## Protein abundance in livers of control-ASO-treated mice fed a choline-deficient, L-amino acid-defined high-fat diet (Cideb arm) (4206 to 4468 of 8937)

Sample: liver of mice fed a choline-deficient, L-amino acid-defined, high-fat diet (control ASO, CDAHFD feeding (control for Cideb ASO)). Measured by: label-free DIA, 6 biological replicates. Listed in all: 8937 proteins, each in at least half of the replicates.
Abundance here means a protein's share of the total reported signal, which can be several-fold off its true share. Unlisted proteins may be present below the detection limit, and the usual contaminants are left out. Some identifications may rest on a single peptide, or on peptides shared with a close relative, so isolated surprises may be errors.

Acap2 (Arf-GAP with coiled-coil, ANK repeat and PH domain-containing protein 2): 8.4 ppm; Exosc5 (Exosome complex component RRP46): 8.4 ppm; Ccdc86 (Coiled-coil domain-containing protein 86): 8.4 ppm; Polr1c (DNA-directed RNA polymerases I and III subunit RPAC1): 8.4 ppm; Tmem143 (Transmembrane protein 143): 8.4 ppm; Rnf25 (E3 ubiquitin-protein ligase RNF25): 8.4 ppm; Gba2 (Non-lysosomal glucosylceramidase): 8.4 ppm; Osbpl2 (Oxysterol-binding protein-related protein 2): 8.4 ppm; Mgat1 (Alpha-1,3-mannosyl-glycoprotein 2-beta-N-acetylglucosaminyltransferase): 8.4 ppm; Gtf3c1 (General transcription factor 3C polypeptide 1): 8.4 ppm; Wdr37 (WD repeat-containing protein 37): 8.4 ppm; Pde3b (cGMP-inhibited 3',5'-cyclic phosphodiesterase 3B): 8.4 ppm; Tsc1 (Hamartin): 8.4 ppm; Col4a4 (Collagen alpha-4(IV) chain): 8.4 ppm, seen in 4 of 6; Mtfp1 (Mitochondrial fission process protein 1): 8.3 ppm; Was (Actin nucleation-promoting factor WAS): 8.3 ppm; Wbp11 (WW domain-binding protein 11): 8.3 ppm; Adgre5 (Adhesion G protein-coupled receptor E5): 8.3 ppm; Fars2 (Phenylalanine--tRNA ligase, mitochondrial): 8.3 ppm; Gucy1a1 (Guanylate cyclase soluble subunit alpha-1): 8.3 ppm; Pus1 (Pseudouridylate synthase 1 homolog): 8.3 ppm; Rab29 (Ras-related protein Rab-7L1): 8.3 ppm; Aak1 (AP2-associated protein kinase 1): 8.3 ppm; Pecam1 (Platelet endothelial cell adhesion molecule): 8.3 ppm; Wdr18 (WD repeat-containing protein 18): 8.3 ppm; Kpna1 (Importin subunit alpha-5): 8.3 ppm; Gca (Grancalcin): 8.3 ppm.
Slc43a1 (Large neutral amino acids transporter small subunit 3): 8.3 ppm; Vrk3 (Serine/threonine-protein kinase VRK3): 8.3 ppm; Abhd5 (1-acylglycerol-3-phosphate O-acyltransferase ABHD5): 8.3 ppm; Rrp9 (U3 small nucleolar RNA-interacting protein 2): 8.3 ppm; Cog8 (Conserved oligomeric Golgi complex subunit 8): 8.3 ppm; Psmg3 (Proteasome assembly chaperone 3): 8.3 ppm; Arl2 (ADP-ribosylation factor-like protein 2): 8.3 ppm; Ppp1r18 (Phostensin): 8.3 ppm; Ddx50 (ATP-dependent RNA helicase DDX50): 8.2 ppm; Pank4 (4'-phosphopantetheine phosphatase): 8.2 ppm; Rabgef1 (Rab5 GDP/GTP exchange factor): 8.2 ppm; Mme (Neprilysin): 8.2 ppm; C1ra/C1rb/C1rl (Complement C1r-A subcomponent): 8.2 ppm; Serpinb8 (Serpin B8): 8.2 ppm; Mertk (Tyrosine-protein kinase Mer): 8.2 ppm; Akr1b10 (Aldo-keto reductase family 1, member B10 (aldose reductase)): 8.2 ppm; Q91Z58 (Uncharacterized protein C6orf132 homolog): 8.2 ppm; Ndufaf6 (NADH dehydrogenase (ubiquinone) complex I, assembly factor 6): 8.2 ppm; Nufip2 (FMR1-interacting protein NUFIP2): 8.2 ppm; Mtif3 (Translation initiation factor IF-3, mitochondrial): 8.2 ppm; Pard6b (Partitioning defective 6 homolog beta): 8.2 ppm; Ncbp3 (Nuclear cap-binding protein subunit 3): 8.2 ppm; Mapt (Microtubule-associated protein tau): 8.2 ppm; Prox1 (Prospero homeobox protein 1): 8.2 ppm; Ints11 (Integrator complex subunit 11): 8.2 ppm; Dysf (Dysferlin): 8.2 ppm; Mtmr1 (Phosphatidylinositol-3-phosphate phosphatase MTMR1): 8.2 ppm.
Anks1a (Ankyrin repeat and SAM domain-containing protein 1A): 8.2 ppm; Gtf3c4 (General transcription factor 3C polypeptide 4): 8.2 ppm; Sin3a (Paired amphipathic helix protein Sin3a): 8.2 ppm; Rcn2 (Reticulocalbin-2): 8.2 ppm; Inpp5b (Type II inositol 1,4,5-trisphosphate 5-phosphatase): 8.2 ppm; Myo1g (Unconventional myosin-Ig): 8.2 ppm; Slain2 (SLAIN motif-containing protein 2): 8.2 ppm; Appl2 (DCC-interacting protein 13-beta): 8.1 ppm; Exosc1 (Exosome complex component CSL4): 8.1 ppm; Sdhaf1 (Succinate dehydrogenase assembly factor 1, mitochondrial): 8.1 ppm; Snx7 (Sorting nexin-7): 8.1 ppm; Itfg1 (T-cell immunomodulatory protein): 8.1 ppm; Yy1/Yy2 (Transcriptional repressor protein YY1): 8.1 ppm; Cog3 (Conserved oligomeric Golgi complex subunit 3): 8.1 ppm; Tppp (Tubulin polymerization-promoting protein): 8.1 ppm; Trrap (Transformation/transcription domain-associated protein): 8.1 ppm; Gpat4 (Glycerol-3-phosphate acyltransferase 4): 8.1 ppm; Itgam (Integrin alpha-M): 8.1 ppm; Akap8 (A-kinase anchor protein 8): 8.1 ppm; Zc3h7b (Zinc finger CCCH type containing 7B): 8.1 ppm; Baz1b (Tyrosine-protein kinase BAZ1B): 8.1 ppm; Kctd10 (BTB/POZ domain-containing adapter for CUL3-mediated RhoA degradation protein 3): 8.1 ppm; Ccny (Cyclin-Y): 8.1 ppm; Ddx47 (Probable ATP-dependent RNA helicase DDX47): 8.1 ppm; Sccpdh (Saccharopine dehydrogenase-like oxidoreductase): 8.1 ppm; Tmem9b (Transmembrane protein 9B): 8.1 ppm; Igkv1-135 (Immunoglobulin kappa variable 1-135): 8.1 ppm.
Adgre1 (Adhesion G protein-coupled receptor E1): 8.1 ppm; Txlng (Gamma-taxilin): 8.1 ppm; Prpf39 (Pre-mRNA-processing factor 39): 8.1 ppm; Mprip (Myosin phosphatase Rho-interacting protein): 8.1 ppm; Shroom2 (Protein Shroom2): 8.1 ppm; Rpl34 (Large ribosomal subunit protein eL34): 8.1 ppm; Tyw1 (S-adenosyl-L-methionine-dependent tRNA 4-demethylwyosine synthase TYW1): 8.1 ppm; Narf/Ciao3 (Nuclear prelamin A recognition factor): 8.1 ppm; Ttc7a (Tetratricopeptide repeat protein 7A): 8.1 ppm; Egln1 (Egl nine homolog 1): 8.1 ppm; Slc35a2 (UDP-galactose translocator): 8.1 ppm; Ctif (CBP80/20-dependent translation initiation factor): 8 ppm; Borcs5 (BLOC-1-related complex subunit 5): 8 ppm; Bst1 (ADP-ribosyl cyclase/cyclic ADP-ribose hydrolase 2): 8 ppm; Slc38a10 (Solute carrier family 38 member 10): 8 ppm; Map2k6 (Dual specificity mitogen-activated protein kinase kinase 6): 8 ppm; Dhx58 (ATP-dependent RNA helicase DHX58): 8 ppm; Edc3 (Enhancer of mRNA-decapping protein 3): 8 ppm; Mbd2 (Methyl-CpG-binding domain protein 2): 8 ppm; Slc23a1 (Solute carrier family 23 member 1): 8 ppm; Trmt1l (tRNA (guanine(27)-N(2))-dimethyltransferase): 8 ppm; Tprkb (EKC/KEOPS complex subunit Tprkb): 8 ppm; Rab12 (Ras-related protein Rab-12): 8 ppm; Ankzf1 (tRNA endonuclease ANKZF1): 8 ppm; Pak4 (Serine/threonine-protein kinase PAK 4): 8 ppm; Ndfip1 (NEDD4 family-interacting protein 1): 8 ppm; Smpd1 (Sphingomyelin phosphodiesterase): 8 ppm.
Ilrun (Protein ILRUN): 8 ppm; Qtrt1 (Queuine tRNA-ribosyltransferase catalytic subunit 1): 8 ppm; Rcsd1 (CapZ-interacting protein): 8 ppm; Mcur1 (Mitochondrial calcium uniporter regulator 1): 8 ppm; Slc35f6 (Solute carrier family 35 member F6): 8 ppm; Tm7sf3 (Transmembrane 7 superfamily member 3): 8 ppm; Ythdc2 (3'-5' RNA helicase YTHDC2): 7.9 ppm; Dmac2l (ATP synthase subunit s, mitochondrial): 7.9 ppm; Lnpk (Endoplasmic reticulum junction formation protein lunapark): 7.9 ppm; Cyp2b10 (Cytochrome P450 2B10): 7.9 ppm; Bloc1s5 (Biogenesis of lysosome-related organelles complex 1 subunit 5): 7.9 ppm; Polr2g (DNA-directed RNA polymerase II subunit RPB7): 7.9 ppm; Nde1 (Nuclear distribution protein nudE homolog 1): 7.9 ppm; Bpnt2 (Golgi-resident adenosine 3',5'-bisphosphate 3'-phosphatase): 7.9 ppm; Pik3r4 (Phosphoinositide 3-kinase regulatory subunit 4): 7.9 ppm; Ahctf1 (Protein ELYS): 7.9 ppm; C2 (Complement C2): 7.9 ppm; B1ARW8 (Uncharacterized protein C1orf122 homolog): 7.9 ppm; Tfip11 (Tuftelin-interacting protein 11): 7.9 ppm; Nars2 (Asparaginyl-tRNA synthetase): 7.9 ppm; Tgfb1i1 (Transforming growth factor beta-1-induced transcript 1 protein): 7.9 ppm; Uckl1 (Uridine-cytidine kinase-like 1): 7.9 ppm; Gnpat (Dihydroxyacetone phosphate acyltransferase): 7.9 ppm; Isca1 (Iron-sulfur cluster assembly 1 homolog, mitochondrial): 7.9 ppm; Alg11 (GDP-Man:Man(3)GlcNAc(2)-PP-Dol alpha-1,2-mannosyltransferase): 7.9 ppm; P4ha1 (Prolyl 4-hydroxylase subunit alpha-1): 7.9 ppm; Fndc3b (Fibronectin type III domain-containing protein 3B): 7.9 ppm.
Srbd1 (S1 RNA-binding domain-containing protein 1): 7.9 ppm; Ppp1r21 (Protein phosphatase 1 regulatory subunit 21): 7.8 ppm; Mrpl54 (Large ribosomal subunit protein mL54): 7.8 ppm; Vwf (von Willebrand factor): 7.8 ppm; Cbx5 (Chromobox protein homolog 5): 7.8 ppm; Mlkl (Mixed lineage kinase domain-like protein): 7.8 ppm; Dffa (DNA fragmentation factor subunit alpha): 7.8 ppm; Llgl2 (LLGL scribble cell polarity complex component 2): 7.8 ppm; Rnf121 (E3 ubiquitin ligase Rnf121): 7.8 ppm; Chchd6 (MICOS complex subunit Mic25): 7.8 ppm; Otud4 (OTU domain-containing protein 4): 7.8 ppm; Prpf38a (Pre-mRNA-splicing factor 38A): 7.8 ppm; Rab5if (GEL complex subunit OPTI): 7.8 ppm; Macroh2a2 (Core histone macro-H2A.2): 7.8 ppm; Commd4 (COMM domain-containing protein 4): 7.8 ppm; Tm9sf1 (Transmembrane 9 superfamily member 1): 7.8 ppm; Ramac (RNA guanine-N7 methyltransferase activating subunit): 7.8 ppm; Supt6h (Transcription elongation factor SPT6): 7.8 ppm; Dock1 (Dedicator of cytokinesis protein 1): 7.8 ppm; Rabep2 (Rab GTPase-binding effector protein 2): 7.8 ppm; Exoc5 (Exocyst complex component 5): 7.8 ppm; Spag7 (Sperm-associated antigen 7): 7.8 ppm; Commd1 (COMM domain-containing protein 1): 7.8 ppm; Srpk1 (SRSF protein kinase 1): 7.8 ppm; Exoc1 (Exocyst complex component 1): 7.8 ppm; Fmnl2/Fmnl3 (Formin-like protein 2): 7.8 ppm; Zng1 (Zinc-regulated GTPase metalloprotein activator 1): 7.8 ppm.
Prkaa1 (5'-AMP-activated protein kinase catalytic subunit alpha-1): 7.8 ppm; Herpud1 (Homocysteine-responsive endoplasmic reticulum-resident ubiquitin-like domain member 1 protein): 7.8 ppm; Sidt2 (SID1 transmembrane family member 2): 7.8 ppm; Zfp36l1/Zfp36l2 (mRNA decay activator protein ZFP36L1): 7.8 ppm; Commd8 (COMM domain-containing protein 8): 7.8 ppm; Ncf2 (Neutrophil cytosol factor 2): 7.8 ppm; Esam (Endothelial cell-selective adhesion molecule): 7.8 ppm; Rabgap1 (Rab GTPase-activating protein 1): 7.8 ppm; Irgm2 (Immunity-related GTPase family M protein 2): 7.7 ppm; Ube2f (NEDD8-conjugating enzyme UBE2F): 7.7 ppm; Cds2 (Phosphatidate cytidylyltransferase 2): 7.7 ppm; Pwp1 (Periodic tryptophan protein 1 homolog): 7.7 ppm; Trappc13 (Trafficking protein particle complex subunit 13): 7.7 ppm; H2-Q4 (Histocompatibility 2, Q region locus 4): 7.7 ppm; Bnip3 (BCL2/adenovirus E1B 19 kDa protein-interacting protein 3): 7.7 ppm; Psmd10 (26S proteasome non-ATPase regulatory subunit 10): 7.7 ppm; Timd4 (T-cell immunoglobulin and mucin domain-containing protein 4): 7.7 ppm; Xab2 (Pre-mRNA-splicing factor SYF1): 7.7 ppm; Acot11 (Acyl-coenzyme A thioesterase 11): 7.7 ppm; Trim56 (E3 ubiquitin-protein ligase TRIM56): 7.7 ppm; Tbc1d13 (TBC1 domain family member 13): 7.7 ppm; Ncf4 (Neutrophil cytosol factor 4): 7.7 ppm; Naaladl2 (N-acetylated alpha-linked acidic dipeptidase-like 2): 7.7 ppm; Mapre3 (Microtubule-associated protein RP/EB family member 3): 7.7 ppm; Ciao2a (Cytosolic iron-sulfur assembly component 2A): 7.7 ppm; Rbks (Ribokinase): 7.7 ppm; Dcaf7 (DDB1- and CUL4-associated factor 7): 7.7 ppm.
Pdzd11 (PDZ domain-containing protein 11): 7.7 ppm; Rab27a (Ras-related protein Rab-27A): 7.6 ppm; Smoc1 (SPARC-related modular calcium-binding protein 1): 7.6 ppm; Rps6kb1 (Ribosomal protein S6 kinase beta-1): 7.6 ppm; Luc7l3 (Luc7-like protein 3): 7.6 ppm; Nup88 (Nuclear pore complex protein Nup88): 7.6 ppm; Txndc17 (Thioredoxin domain-containing protein 17): 7.6 ppm; Tbcd (Tubulin-specific chaperone D): 7.6 ppm; Ano10 (Anoctamin-10): 7.6 ppm; Pkn2 (Serine/threonine-protein kinase N2): 7.6 ppm; Cd302 (CD302 antigen): 7.6 ppm; Dnajc8 (DnaJ homolog subfamily C member 8): 7.6 ppm; Tmem245 (Transmembrane protein 245): 7.6 ppm; Metap1d (Methionine aminopeptidase 1D, mitochondrial): 7.6 ppm; Qrich1 (Transcriptional regulator QRICH1): 7.6 ppm; Cdkal1 (Threonylcarbamoyladenosine tRNA methylthiotransferase): 7.6 ppm; Dnajc9 (DnaJ homolog subfamily C member 9): 7.6 ppm; Scyl1 (N-terminal kinase-like protein): 7.6 ppm; Pigo (GPI ethanolamine phosphate transferase 3, catalytic subunit): 7.6 ppm; Flad1 (FAD synthase): 7.6 ppm, seen in 3 of 6; Snta1 (Alpha-1-syntrophin): 7.6 ppm; Mob3b (MOB kinase activator 3B): 7.6 ppm; Akr1b7 (Aldo-keto reductase family 1 member B7): 7.6 ppm; Pus10 (tRNA pseudouridine synthase Pus10): 7.5 ppm; Arhgap35 (Rho GTPase-activating protein 35): 7.5 ppm; Gprc5c (G-protein coupled receptor family C group 5 member C): 7.5 ppm; Fam50a/Fam50b (Protein FAM50A): 7.5 ppm.
Hdac10 (Polyamine deacetylase HDAC10): 7.5 ppm; Ifi205a (Interferon-activable protein 205-A): 7.5 ppm; Galnt1 (Polypeptide N-acetylgalactosaminyltransferase 1): 7.5 ppm; Ptpra (Receptor-type tyrosine-protein phosphatase alpha): 7.5 ppm; Ikbkb (Inhibitor of nuclear factor kappa-B kinase subunit beta): 7.5 ppm; Akap12 (A-kinase anchor protein 12): 7.5 ppm; Nop9 (Nucleolar protein 9): 7.5 ppm; Ifnar2 (Interferon alpha/beta receptor 2): 7.5 ppm; Nup214 (Nuclear pore complex protein Nup214): 7.5 ppm; Abcb6 (ATP-binding cassette sub-family B member 6): 7.5 ppm; Smpd4 (Sphingomyelin phosphodiesterase 4): 7.5 ppm; Ppp4r1 (Serine/threonine-protein phosphatase 4 regulatory subunit 1): 7.5 ppm; Scoc (Short coiled-coil protein): 7.5 ppm; Arhgap5 (Rho GTPase-activating protein 5): 7.5 ppm; Ttc19 (Tetratricopeptide repeat protein 19, mitochondrial): 7.5 ppm; Atp7b (Copper-transporting ATPase 2): 7.4 ppm; Nup85 (Nuclear pore complex protein Nup85): 7.4 ppm; Cd2bp2 (CD2 antigen cytoplasmic tail-binding protein 2): 7.4 ppm; Tsc22d4 (TSC22 domain family protein 4): 7.4 ppm; Gosr1 (Golgi SNAP receptor complex member 1): 7.4 ppm; Cnot7 (CCR4-NOT transcription complex subunit 7): 7.4 ppm; Lrat (Lecithin retinol acyltransferase): 7.4 ppm; Gys1 (Glycogen [starch] synthase, muscle): 7.4 ppm; Tmed3 (Transmembrane emp24 domain-containing protein 3): 7.4 ppm; Rab33b/Rab33a (Ras-related protein Rab-33B): 7.4 ppm; Tgoln1/Tgoln2 (Trans-Golgi network integral membrane protein 1): 7.4 ppm; Toe1 (Target of EGR1 protein 1): 7.4 ppm.
Itgb3 (Integrin beta-3): 7.4 ppm; Hdac3 (Histone deacetylase 3): 7.4 ppm; Dpf2 (Zinc finger protein ubi-d4): 7.4 ppm; Rbm7 (RNA-binding protein 7): 7.4 ppm; Cert1 (Ceramide transfer protein): 7.4 ppm; Ift25 (Intraflagellar transport protein 25 homolog): 7.4 ppm; Fnbp1 (Formin-binding protein 1): 7.4 ppm; Fam210a (Protein FAM210A): 7.4 ppm; Als2 (Alsin): 7.4 ppm; Slc27a1 (Long-chain fatty acid transport protein 1): 7.3 ppm; Nrbf2 (Nuclear receptor-binding factor 2): 7.3 ppm; Chchd7 (Coiled-coil-helix-coiled-coil-helix domain-containing protein 7): 7.3 ppm; Yipf6 (Protein YIPF6): 7.3 ppm; Pofut2 (GDP-fucose protein O-fucosyltransferase 2): 7.3 ppm; Fyco1 (FYVE and coiled-coil domain-containing protein 1): 7.3 ppm; Bag5 (BAG family molecular chaperone regulator 5): 7.3 ppm; Git2 (ARF GTPase-activating protein GIT2): 7.3 ppm; Gpnmb (Transmembrane glycoprotein NMB): 7.3 ppm; Lamb1 (Laminin subunit beta-1): 7.3 ppm; Snx8 (Sorting nexin-8): 7.3 ppm.